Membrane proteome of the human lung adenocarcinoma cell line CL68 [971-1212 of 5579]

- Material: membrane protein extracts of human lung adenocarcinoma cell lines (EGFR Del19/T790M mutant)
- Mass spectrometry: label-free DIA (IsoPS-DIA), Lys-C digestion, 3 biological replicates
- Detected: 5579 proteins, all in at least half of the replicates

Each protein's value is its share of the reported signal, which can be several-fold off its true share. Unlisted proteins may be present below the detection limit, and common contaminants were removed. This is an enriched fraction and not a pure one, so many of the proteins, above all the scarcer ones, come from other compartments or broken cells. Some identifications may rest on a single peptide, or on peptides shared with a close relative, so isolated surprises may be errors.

Gene	Protein name	Amount (%)
ANO6	Anoctamin-6	0.014
KDSR	3-ketodihydrosphingosine reductase	0.014
RACK1	Small ribosomal subunit protein RACK1	0.014
DLD	Dihydrolipoyl dehydrogenase, mitochondrial	0.013
KDELR3	ER lumen protein-retaining receptor 3	0.013
LAMTOR2	Ragulator complex protein LAMTOR2	0.013
GNA15	Guanine nucleotide-binding protein subunit alpha-15	0.013
RPL29	Large ribosomal subunit protein eL29	0.013
MSH6	DNA mismatch repair protein Msh6	0.013
CD151	CD151 antigen	0.013
KIF5B	Kinesin-1 heavy chain	0.013
SELENOT	Thioredoxin reductase-like selenoprotein T	0.013
ERBIN	Erbin	0.013
HMGCL	Hydroxymethylglutaryl-CoA lyase, mitochondrial	0.013
SLC67A1	Solute carrier family 67 member A1	0.013
SERINC1	Serine incorporator 1	0.013
ERO1A	ERO1-like protein alpha	0.013
SLC30A9	Proton-coupled zinc antiporter SLC30A9, mitochondrial	0.013
EEF1B2	Elongation factor 1-beta	0.013
VMP1	Vacuole membrane protein 1	0.013
ENTPD3	Ectonucleoside triphosphate diphosphohydrolase 3	0.013
CCDC134	Coiled-coil domain-containing protein 134	0.013
RPL18A	Large ribosomal subunit protein eL20	0.013
MGAT1	Alpha-1,3-mannosyl-glycoprotein 2-beta-N-acetylglucosaminyltransferase	0.013
YIPF3	Protein YIPF3	0.013
GPRC5C	G-protein coupled receptor family C group 5 member C	0.013
ARPC2	Actin-related protein 2/3 complex subunit 2	0.013
ATP8B2	Phospholipid-transporting ATPase ID	0.013
GLRX3	Glutaredoxin-3	0.013
TMEM192	Transmembrane protein 192	0.013
NDUFAF2	NADH dehydrogenase [ubiquinone] 1 alpha subcomplex assembly factor 2	0.013
HNRNPUL1	Heterogeneous nuclear ribonucleoprotein U-like protein 1	0.013
TNC	Tenascin	0.013
RAB33B	Ras-related protein Rab-33B	0.013
CMSS1	Protein CMSS1	0.013
MCM3	DNA replication licensing factor MCM3	0.013
AGPS	Alkyldihydroxyacetonephosphate synthase, peroxisomal	0.013
MRPL10	Large ribosomal subunit protein uL10m	0.013
COX7A2L	Cytochrome c oxidase subunit 7A2-like, mitochondrial	0.013
LGALS3BP	Galectin-3-binding protein	0.013
DDX21	Nucleolar RNA helicase 2	0.013
DPY19L1	Protein C-mannosyl-transferase DPY19L1	0.013
U2AF1	Splicing factor U2AF 35 kDa subunit	0.013
AP2M1	AP-2 complex subunit mu	0.013
UGGT1	UDP-glucose:glycoprotein glucosyltransferase 1	0.013
TMEM259	Membralin	0.013
ADCY7	Adenylate cyclase type 7	0.013
SLC20A1	Sodium-dependent phosphate transporter 1	0.013
SH3BP4	SH3 domain-binding protein 4	0.013
CYRIB	CYFIP-related Rac1 interactor B	0.013
PARL	Presenilin-associated rhomboid-like protein, mitochondrial	0.013
KIDINS220	Kinase D-interacting substrate of 220 kDa	0.013
MME	Neprilysin	0.013
DNAJC10	DnaJ homolog subfamily C member 10	0.012
PTPRG	Receptor-type tyrosine-protein phosphatase gamma	0.012
SEPTIN2	Septin-2	0.012
ASAH1	Acid ceramidase	0.012
MARCHF5	E3 ubiquitin-protein ligase MARCHF5	0.012
RNF139	E3 ubiquitin-protein ligase RNF139	0.012
INPP5A	Inositol polyphosphate-5-phosphatase A	0.012
WDR1	WD repeat-containing protein 1	0.012
TMEM106B	Transmembrane protein 106B	0.012
PEX3	Peroxisomal biogenesis factor 3	0.012
RGS17	Regulator of G-protein signaling 17	0.012
SLC2A8	Solute carrier family 2, facilitated glucose transporter member 8	0.012
HSD17B7	3-keto-steroid reductase/17-beta-hydroxysteroid dehydrogenase 7	0.012
CD164	Sialomucin core protein 24	0.012
FAM177A1	Protein FAM177A1	0.012
GNL3	Guanine nucleotide-binding protein-like 3	0.012
SND1	Staphylococcal nuclease domain-containing protein 1	0.012
PITRM1	Presequence protease, mitochondrial	0.012
SLC9A8	Sodium/hydrogen exchanger 8	0.012
SLC26A2	Sulfate transporter	0.012
SLC19A1	Reduced folate transporter	0.012
DARS2	Aspartate--tRNA ligase, mitochondrial	0.012
RECQL	ATP-dependent DNA helicase Q1	0.012
PTPRA	Receptor-type tyrosine-protein phosphatase alpha	0.012
CAPZB	F-actin-capping protein subunit beta	0.012
LAPTM4B	Lysosomal-associated transmembrane protein 4B	0.012
C17orf107	Uncharacterized protein C17orf107	0.012
XPO1	Exportin-1	0.012
SDF2L1	Stromal cell-derived factor 2-like protein 1	0.012
MRPL41	Large ribosomal subunit protein mL41	0.012
LRRC57	Leucine-rich repeat-containing protein 57	0.012
SQOR	Sulfide:quinone oxidoreductase, mitochondrial	0.012
UBXN4	UBX domain-containing protein 4	0.012
SERP2/SERP1	Stress-associated endoplasmic reticulum protein 2	0.012
B3GNT3	N-acetyllactosaminide beta-1,3-N-acetylglucosaminyltransferase 3	0.012
RPS5	Small ribosomal subunit protein uS7	0.012
FAM241A	Uncharacterized protein FAM241A	0.012
UFSP2	Ufm1-specific protease 2	0.012
PIGT	GPI-anchor transamidase component PIGT	0.012
ANO10	Anoctamin-10	0.012
CTAGE9	cTAGE family member 9	0.012
MARK3	MAP/microtubule affinity-regulating kinase 3	0.012
MT-CO1	Cytochrome c oxidase subunit 1	0.012
PI4KA	Phosphatidylinositol 4-kinase alpha	0.012
RPL21	Large ribosomal subunit protein eL21	0.012
RPS26	Small ribosomal subunit protein eS26	0.012
NDUFA10	NADH dehydrogenase [ubiquinone] 1 alpha subcomplex subunit 10, mitochondrial	0.012
MRPS22	Small ribosomal subunit protein mS22	0.012
IGSF3	Immunoglobulin superfamily member 3	0.012
ACP3	Prostatic acid phosphatase	0.012
ATP6V0A2	V-type proton ATPase 116 kDa subunit a 2	0.012
RAB24	Ras-related protein Rab-24	0.012
SEL1L3	Protein sel-1 homolog 3	0.012
ST13	Hsc70-interacting protein	0.012
HNRNPD	Heterogeneous nuclear ribonucleoprotein D0	0.012
PPP2R5D	Serine/threonine-protein phosphatase 2A 56 kDa regulatory subunit delta isoform	0.012
AURKAIP1	Small ribosomal subunit protein mS38	0.012
TMEM120B	Transmembrane protein 120B	0.012
MARCKS	Myristoylated alanine-rich C-kinase substrate	0.012
UXS1	UDP-glucuronic acid decarboxylase 1	0.011
ATP8B1	Phospholipid-transporting ATPase IC	0.011
RPL17	Large ribosomal subunit protein uL22	0.011
TEX261	Protein TEX261	0.011
FUT8	Alpha-(1,6)-fucosyltransferase	0.011
SLFN5	Schlafen family member 5	0.011
PXMP4	Peroxisomal membrane protein 4	0.011
TCP1	T-complex protein 1 subunit alpha	0.011
CD58	Lymphocyte function-associated antigen 3	0.011
MMP14	Matrix metalloproteinase-14	0.011
NDST1	Bifunctional heparan sulfate N-deacetylase/N-sulfotransferase 1	0.011
PGD	6-phosphogluconate dehydrogenase, decarboxylating	0.011
MIA2	Melanoma inhibitory activity protein 2	0.011
SLC15A4	Solute carrier family 15 member 4	0.011
ALDH1A3	Retinaldehyde dehydrogenase 3	0.011
MMGT1	ER membrane protein complex subunit 5	0.011
RHOC	Rho-related GTP-binding protein RhoC	0.011
TMEM126B	Complex I assembly factor TMEM126B, mitochondrial	0.011
CAND1	Cullin-associated NEDD8-dissociated protein 1	0.011
QPCTL	Glutaminyl-peptide cyclotransferase-like protein	0.011
SMARCA5	SWI/SNF-related matrix-associated actin-dependent regulator of chromatin subfamily A member 5	0.011
UBE2I	SUMO-conjugating enzyme UBC9	0.011
PNPT1	Polyribonucleotide nucleotidyltransferase 1, mitochondrial	0.011
VPS35	Vacuolar protein sorting-associated protein 35	0.011
TRIQK	Triple QxxK/R motif-containing protein	0.011
NRP1	Neuropilin-1	0.011
AP2B1	AP-2 complex subunit beta	0.011
ULBP3	UL16-binding protein 3	0.011
OGDH	2-oxoglutarate dehydrogenase complex component E1	0.011
ALPL	Alkaline phosphatase, tissue-nonspecific isozyme	0.011
BNIP1	Vesicle transport protein SEC20	0.011
LMNA	Prelamin-A/C	0.011
RPSA2/RPSA	Small ribosomal subunit protein uS2B	0.011
IL6ST	Interleukin-6 receptor subunit beta	0.011
NCKAP1	Nck-associated protein 1	0.011
AHCY	Adenosylhomocysteinase	0.011
ALG11	GDP-Man:Man(3)GlcNAc(2)-PP-Dol alpha-1,2-mannosyltransferase	0.011
RAB5A	Ras-related protein Rab-5A	0.011
TBXAS1	Thromboxane-A synthase	0.011
MCM2	DNA replication licensing factor MCM2	0.011
RPS12	Small ribosomal subunit protein eS12	0.011
SNRNP200	U5 small nuclear ribonucleoprotein 200 kDa helicase	0.011
SLC25A21	Mitochondrial 2-oxodicarboxylate carrier	0.011
NMES1	Normal mucosa of esophagus-specific gene 1 protein	0.011
SLC16A7	Monocarboxylate transporter 2	0.011
IL17RD	Interleukin-17 receptor D	0.011
RPLP2	Large ribosomal subunit protein P2	0.011
MCCC1	Methylcrotonoyl-CoA carboxylase subunit alpha, mitochondrial	0.011
VAMP5	Vesicle-associated membrane protein 5	0.011
TP53I11	Tumor protein p53-inducible protein 11	0.011
ARF3/ARF1	ADP-ribosylation factor 3	0.011
CAPNS1	Calpain small subunit 1	0.011
GRAMD2B	GRAM domain-containing protein 2B	0.011
DPP4	Dipeptidyl peptidase 4	0.011
SCRIB	Protein scribble homolog	0.011
ICAM1	Intercellular adhesion molecule 1	0.01
MCUR1	Mitochondrial calcium uniporter regulator 1	0.01
ERP29	Endoplasmic reticulum resident protein 29	0.01
PCK2	Phosphoenolpyruvate carboxykinase [GTP], mitochondrial	0.01
CD320	CD320 antigen	0.01
ITFG1	T-cell immunomodulatory protein	0.01
TMEM135	Transmembrane protein 135	0.01
STXBP3	Syntaxin-binding protein 3	0.01
ATP5MK	ATP synthase F(0) complex subunit k, mitochondrial	0.01
MARK2	Serine/threonine-protein kinase MARK2	0.01
FZD1	Frizzled-1	0.01
SDC1	Syndecan-1	0.01
SDR39U1	Epimerase family protein SDR39U1	0.01
GALNT10	Polypeptide N-acetylgalactosaminyltransferase 10	0.01
SLC39A6	Zinc transporter ZIP6	0.01
GNAS	Guanine nucleotide-binding protein G(s) subunit alpha isoforms short	0.01
ALG10	Dol-P-Glc:Glc(2)Man(9)GlcNAc(2)-PP-Dol alpha-1,2-glucosyltransferase	0.01
PROM1	Prominin-1	0.01
ATP11B	Phospholipid-transporting ATPase IF	0.01
FDXR	NADPH:adrenodoxin oxidoreductase, mitochondrial	0.01
TERF2	Telomeric repeat-binding factor 2	0.01
RABL3	Rab-like protein 3	0.01
AKAP12	A-kinase anchor protein 12	0.01
DHODH	Dihydroorotate dehydrogenase (quinone), mitochondrial	0.01
LRP5	Low-density lipoprotein receptor-related protein 5	0.01
TKT	Transketolase	0.01
STMN3	Stathmin-3	0.01
STX5	Syntaxin-5	0.01
TOMM7	Mitochondrial import receptor subunit TOM7 homolog	0.01
TMEM41A	Transmembrane protein 41A	0.01
DNAJC16	DnaJ homolog subfamily C member 16	0.01
NAT10	RNA cytidine acetyltransferase	0.01
RAB4B	Ras-related protein Rab-4B	0.01
UTRN	Utrophin	0.01
MRPL3	Large ribosomal subunit protein uL3m	0.01
ERLEC1	Endoplasmic reticulum lectin 1	0.01
MT-CYB	Cytochrome b	0.01
SNX3	Sorting nexin-3	0.01
ARL6	ADP-ribosylation factor-like protein 6	0.01
COPE	Coatomer subunit epsilon	0.01
SLC9A1	Sodium/hydrogen exchanger 1	0.01
SDCBP	Syntenin-1	0.01
TMEM39A	Transmembrane protein 39A	0.0099
DAD1	Dolichyl-diphosphooligosaccharide--protein glycosyltransferase subunit DAD1	0.0099
STIP1	Stress-induced-phosphoprotein 1	0.0099
PARP1	Poly [ADP-ribose] polymerase 1	0.0099
MCM5	DNA replication licensing factor MCM5	0.0099
YWHAB	14-3-3 protein beta/alpha	0.0099
ADAR	Double-stranded RNA-specific adenosine deaminase	0.0099
GNG12	Guanine nucleotide-binding protein G(I)/G(S)/G(O) subunit gamma-12	0.0099
SRP9	Signal recognition particle 9 kDa protein	0.0098
H1-10	Histone H1.10	0.0098
MMUT	Methylmalonyl-CoA mutase, mitochondrial	0.0098
RAB22A	Ras-related protein Rab-22A	0.0098
HK2	Hexokinase-2	0.0098
NDUFS3	NADH dehydrogenase [ubiquinone] iron-sulfur protein 3, mitochondrial	0.0098
ACOT9	Acyl-coenzyme A thioesterase 9, mitochondrial	0.0098
SGMS2	Phosphatidylcholine:ceramide cholinephosphotransferase 2	0.0098
SEC31A	Protein transport protein Sec31A	0.0098
HNRNPM	Heterogeneous nuclear ribonucleoprotein M	0.0098
PIGO	GPI ethanolamine phosphate transferase 3, catalytic subunit	0.0098
ACLY	ATP-citrate synthase	0.0098
ROR1	Inactive tyrosine-protein kinase transmembrane receptor ROR1	0.0098
PSENEN	Gamma-secretase subunit PEN-2	0.0097
STING1	Stimulator of interferon genes protein	0.0097
BET1	BET1 homolog	0.0097
SLCO4A1	Solute carrier organic anion transporter family member 4A1	0.0097
MYBBP1A	Myb-binding protein 1A	0.0097
SVIP	Small VCP/p97-interacting protein	0.0097
EEF1A2	Elongation factor 1-alpha 2	0.0097
RAB6B	Ras-related protein Rab-6B	0.0097
EIF4G1	Eukaryotic translation initiation factor 4 gamma 1	0.0096
ELOVL5	Very long chain fatty acid elongase 5	0.0096
MRPL12	Large ribosomal subunit protein bL12m	0.0096
RAB17	Ras-related protein Rab-17	0.0096